CD630_32370 (Proline racemase) in Clostridioides difficile

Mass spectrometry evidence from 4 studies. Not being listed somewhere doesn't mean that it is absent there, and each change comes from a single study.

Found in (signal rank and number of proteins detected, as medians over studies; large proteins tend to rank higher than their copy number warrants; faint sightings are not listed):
  cultured cells: #160 of 1600 (3 studies, 27 to 340)
  cultured cells (Clostridioides difficile with Agathobacter rectalis): #310 of 1700 (1 study)

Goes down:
  spores of Clostridioides difficile 630 vs vegetative cells of Clostridioides difficile 630 grown in culture; spores vs vegetative cells: 8.9× (n=3)